Eip63F-1, Ecdysone-induced protein 63F 1, isoform C, Drosophila melanogaster

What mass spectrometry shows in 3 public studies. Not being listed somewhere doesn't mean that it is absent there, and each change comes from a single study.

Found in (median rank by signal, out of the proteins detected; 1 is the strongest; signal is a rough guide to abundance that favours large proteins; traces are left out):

• larva; rank 1100 of 5000 (1 study)
• prepupa; rank 1500 of 6900 (1 study)

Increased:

• whole third instar Drosophila melanogaster larvae; heterozygous dilp1 mutation vs mtDNA mutator alone: 1.6-fold (n=4)

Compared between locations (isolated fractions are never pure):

• Drosophila melanogaster; jump muscle vs flight muscle: 2-fold higher (n=2)